**SLC25A35 (Solute carrier family 25 member 35) in Homo sapiens**

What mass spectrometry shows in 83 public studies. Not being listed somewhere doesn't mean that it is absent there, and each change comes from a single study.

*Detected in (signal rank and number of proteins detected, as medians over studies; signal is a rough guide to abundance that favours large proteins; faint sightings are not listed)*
ovarian tumor  no. 1600 of 6400 (1 study)
sperm  no. 1600 of 5000 (5 studies, 1400 to 2300)
mature monocyte-derived dendritic cells  no. 1600 of 3800 (1 study)
NCI-H2030 cells  no. 2500 of 7900 (1 study)
thoracic aorta  no. 2700 of 6800 (1 study)
OV231 cells  no. 2900 of 7200 (1 study)
monocyte-derived mature dendritic cells  no. 2200 of 3900 (1 study)
monocyte-derived mature dendritic cells (Homo sapiens with Human alphaherpesvirus 1)  no. 2300 of 3900 (1 study)
microglia  no. 3300 of 7200 (1 study)
mature monocyte-derived dendritic cells (Homo sapiens with human herpesvirus 1)  no. 2400 of 3800 (1 study)
monocyte-derived mature dendritic cells (Homo sapiens with Human alphaherpesvirus 2)  no. 2500 of 3800 (1 study)
mammary xenograft tumor (Homo sapiens with Mus musculus)  no. 3600 of 8100 (1 study)
breast tumor  no. 3000 of 5700 (2 studies, 2100 to 4000)
kidney cortex  no. 3200 of 6200 (1 study)
temporal artery  no. 2600 of 4200 (1 study)
A549 cells  no. 3900 of 8600 (4 studies, 2500 to 6500)
OV81.2 cells  no. 3600 of 7200 (1 study)
PANC-1 cells  no. 3800 of 7800 (1 study)
22Rv1 cells  no. 3300 of 5900 (2 studies, 2800 to 3800)
A549 cells (Homo sapiens with Influenza A virus)  no. 4100 of 8800 (2 studies, 3500 to 4800)
occipital artery  no. 2900 of 4200 (1 study)
proximal tubular epithelial cells  no. 3700 of 6400 (1 study)
Huh7 cells  no. 3800 of 6800 (2 studies, 3400 to 4200)
HEK293 cells  no. 4200 of 8200 (2 studies)
TT cells  no. 4200 of 8100 (1 study)
T47D cells  no. 3900 of 6900 (1 study)
AsPC-1 cells  no. 3900 of 6700 (1 study)
kidney  no. 3900 of 6400 (1 study)
cultured adipocytes  no. 3800 of 6000 (1 study)
kidney tubulointerstitium  no. 4100 of 6800 (1 study)
NCI-H1975 cells  no. 4400 of 7900 (1 study)
A549 cells (Homo sapiens with Human adenovirus C serotype 5)  no. 3700 of 5600 (1 study)
jejunal enterocytes  no. 4000 of 6200 (1 study)
BT-474 cells  no. 3900 of 5600 (1 study)
cultured cancer cells  no. 4700 of 8300 (1 study)
LNCaP cells  no. 4600 of 7700 (2 studies, 3100 to 6100)
LNCaP AI cells  no. 4300 of 6700 (1 study)
BT-20 cells  no. 4700 of 8100 (1 study)
Hs 578T cells  no. 4000 of 5800 (1 study)
jejunal mucosa  no. 4400 of 6400 (1 study)
renal proximal tubular epithelial cells  no. 4400 of 6400 (1 study)
renal proximal tubular epithelial cells (Homo sapiens with BK polyomavirus)  no. 4400 of 6400 (1 study)
LS180 cells  no. 5900 of 11000 (1 study)
retinal pigment epithelium  no. 4800 of 7100 (1 study)
CD4+ T cells  no. 5000 of 7700 (1 study)
NCI-H660 cells  no. 5600 of 9500 (1 study)
KYSE-270 cells  no. 5200 of 8300 (1 study)
valve interstitial cells  no. 5100 of 7600 (1 study)
MDA-MB-468 cells  no. 6100 of 11000 (1 study)
LPS141 cells  no. 5500 of 8200 (1 study)
BLM cells  no. 5400 of 7700 (1 study)
kidney tubular epithelial cells  no. 5900 of 9200 (1 study)
SK-MEL-28 cells  no. 6800 of 11000 (1 study)
Merkel cell carcinoma xenograft tumor (Homo sapiens with Mus musculus)  no. 6900 of 11000 (1 study)
prostate cancer cells  no. 6700 of 9600 (1 study)

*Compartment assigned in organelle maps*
mitochondrion  NCI-H1568 cells, NCI-H1975 cells, NCI-H2009 cells, NCI-H727 cells, liver, SGBS adipocytes
mitochondrial membrane  HCC827 cells, MCF7 cells, NCI-H322 cells, U251 cells

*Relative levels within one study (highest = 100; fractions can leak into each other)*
HCC70 cells 100, HCC1937 cells 71, SK-BR-3 cells 67, BT-549 cells 51, down to HCC1187 cells 22
HCC1419 cells 100, BT-20 cells 99, T47D cells 99, HCC1143 cells 90, down to CAL-51 cells 39
HCC2157 cells 100, HCC1937 cells 51, BT-549 cells 42, HCC1599 cells 39, down to MDA-MB-231 cells 26
Kupffer cells 100, liver sinusoidal endothelial cells 7, hepatic stellate cells 5
COG-LL-394h cells 100, Kasumi-10 cells 85, CCRF-CEM cells 79, TALL-104 cells 74, down to MOLT-14 cells 30
TT cells 100, KYSE-270 cells 48, COR-L24 cells 20, SU.86.86 cells 10
adipocytes 100, stromal vascular fraction 37, white adipose tissue 31
PLC/PRF/5 cells 100, HLF cells 21, HuH-1 cells 8, PH5CH hepatocytes 7, down to HuH-6 cells 2
NCI-H2030 cells 100, NCI-H1975 cells 32, BLM cells 20, LPS141 cells 18
PLC/PRF/5 cells 100, HLF cells 21, HuH-1 cells 8, PH5CH cells 7, down to Huh-6 cells 2

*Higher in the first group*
adipocytes differentiated in culture from stromal vascular fraction cells of human subcutaneous adipose tissue; rosiglitazone vs solvent control: 6x (n=7)
left ventricular myocardium of adult women; non-peripartum cardiomyopathy vs healthy donors: 1.4x (n=4)
human HEK293T cells; DMAC1 knockout vs wild type: 1.7x (n=3)
human HEK293T cells; NDUFAF4 knockout vs wild type: 2x (n=3)
human HEK293T cells; ATP5PD knockout vs wild type: 1.7x (n=3)
NP-40-insoluble fraction of human IMR90 lung fibroblasts; replicative senescent vs proliferative, both ATP-supplemented: 1.8x (n=4)
human IMR90 lung fibroblasts; replicative senescence vs proliferative cells: quantified only in Senescent (n=4)
H9 human embryonic stem cells differentiating into induced neurons by NGN2 induction; day 1 vs day 0 of neuronal differentiation: 1.7x (n=2)
H9 human embryonic stem cells differentiating into induced neurons by NGN2 induction; day 2 vs day 0 of neuronal differentiation: 2.1x (n=2)
H9 human embryonic stem cells differentiating into induced neurons by NGN2 induction; day 4 vs day 0 of neuronal differentiation: 2.5x (n=2)
H9 human embryonic stem cells differentiating into induced neurons by NGN2 induction; day 6 vs day 0 of neuronal differentiation: 2.3x (n=2); this study has 3 more such comparisons
human iPSC-derived cells carrying doxycycline-inducible NGN2, cultured feeder-free; day 7 of neuronal induction vs undifferentiated iPSCs: 2.3x (n=3)
human iPSC-derived cells carrying doxycycline-inducible NGN2, cultured feeder-free; day 14 of neuronal induction vs undifferentiated iPSCs: 2.1x (n=3)
human induced pluripotent stem cells differentiated into keratinocytes in culture; day 17 of differentiation vs day 0: 2.9x (n=5)
human jejunal enteroids derived from adult stem cells; basal-out suspension culture vs Matrigel culture, both in differentiation medium for 6 days: 4.4x (n=4)
immortalized human KM155C25 skeletal muscle satellite cells; differentiation day 3 (72 h) vs proliferating myoblasts (day -1): 1.4x (n=3)
immortalized human KM155C25 skeletal muscle satellite cells; differentiation day 4 (96 h) vs proliferating myoblasts (day -1): 1.4x (n=3)
human MCF10A cells; TGF-β1 (10 days) vs untreated: 1.3x (n=2)
human OMM2.5 uveal melanoma cells expressing Cas9 with a doxycycline-inducible CDS2 sgRNA; doxycycline-induced CDS2 knockout vs DMSO vehicle: 1.6x (n=3)
human PaTu-8902 pancreatic cancer cells; 500 nM brequinar (7 days) vs DMSO: 2.8x (n=3)
human PaTu-8902 pancreatic cancer cells; 5 uM brequinar (7 days) vs DMSO: 3.6x (n=3)
PMA-differentiated human THP-1 macrophages vs human THP-1 cells; PMA-differentiated M0 macrophages vs undifferentiated THP-1 monocytes: 1.6x (n=3)
human U251 glioblastoma cells under continuous temozolomide treatment; temozolomide for 6 days vs untreated: 2.9x (n=5)
human U251 glioblastoma cells under continuous temozolomide treatment; temozolomide for 10 days vs untreated: 2.2x (n=5)

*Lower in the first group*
migrasomes purified from human 786-O renal carcinoma cells; ITM2B knockdown vs control: 1.6x (n=3)
laser-microdissected epithelial cells from human fallopian tube lesions and high-grade serous carcinoma; STIL vs FOXJ1-negative epithelium: 2x (n=8)
human HEK293T cells; chronic heat stress 39 °C for 1 day vs 37 °C, wild type: 2.1x (n=3)
human HEK293T cells; chronic heat stress 39 °C for 4 days vs 37 °C, wild type: 1.8x (n=3)
human Ff-I01 iPSCs differentiated into hepatocyte-like cells in 2D culture; day 13 of differentiation vs day 0 iPSCs: 1.9x (n=3)
human Ff-I01 iPSCs differentiated into hepatocyte-like cells in 2D culture; day 21 of differentiation vs day 0 iPSCs: 3.2x (n=3)
human JMSU1 bladder cancer cells; erdafitinib-resistant vs parental: 2x (n=3)
early-stage non-small cell lung cancer tumours; squamous cell carcinoma vs adenocarcinoma: 1.4x (n=32)
human PC3 prostate cancer cells vs human RWPE-1 benign prostate epithelial cells; PC3 prostate cancer cells vs benign RWPE-1 cells, both in MEM: 8.6x (n=3)
laser-microdissected cells from formalin-fixed prostate tissue of a patient with signet ring cell carcinoma; signet ring carcinoma cells vs non-cancerous epithelial cells: 3.7x (n=3)
human induced pluripotent stem cell-derived retinal pigment epithelium monolayers; 12 h after enzymatic dissociation vs undissociated monolayer: 1.4x (n=3)
in vitro differentiated human SGBS adipocytes; 10 µM TBBPA vs DMSO (8 days): 3.2x (n=4)
in vitro differentiated human SGBS adipocytes; 10 µM TBBPS vs DMSO (8 days): 2x (n=4)
in vitro differentiated human SGBS adipocytes; 10 µM TCBPA vs DMSO (8 days): 1.9x (n=4)
human U251 glioblastoma cells under continuous temozolomide treatment; temozolomide for 21 days vs untreated: 2.1x (n=5)

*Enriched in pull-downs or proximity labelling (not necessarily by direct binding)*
anti-FLAG pull-downs from human HaCaT keratinocytes expressing FLAG-tagged dengue virus envelope protein; wild-type envelope pull-down vs control pull-down: quantified only in HaCaT WT E (n=3)
anti-FLAG pull-downs from human HaCaT keratinocytes expressing FLAG-tagged dengue virus envelope protein; E273T envelope pull-down vs control pull-down: quantified only in HaCaT E273T (n=3)
anti-His pull-downs from human HEK293T Flp-In T-REx cells after DSP cross-linking and digitonin lysis; AFG3L2-His pull-down vs cells without His-tagged bait: 3.2x (n=4)
anti-His pull-downs from human HEK293T Flp-In T-REx cells after DSP cross-linking and digitonin lysis; AFG3L2 E408Q-His pull-down vs cells without His-tagged bait: 2.6x (n=4)
anti-FLAG pull-downs from human Huh7 cells expressing FLAG-tagged dengue virus envelope protein; wild-type envelope pull-down vs control pull-down: quantified only in Huh7 WT E (n=3)
anti-FLAG pull-downs from human Huh7 cells expressing FLAG-tagged dengue virus envelope protein; E273T envelope pull-down vs control pull-down: quantified only in Huh7 E273T (n=3)

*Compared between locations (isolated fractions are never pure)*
Homo sapiens; primary adipocytes vs stromal vascular fraction: 2.6x higher (n=7)
Homo sapiens CD4+ T cells; membrane/organelle fraction vs cytosol, resting cells: 2.7x higher (n=3)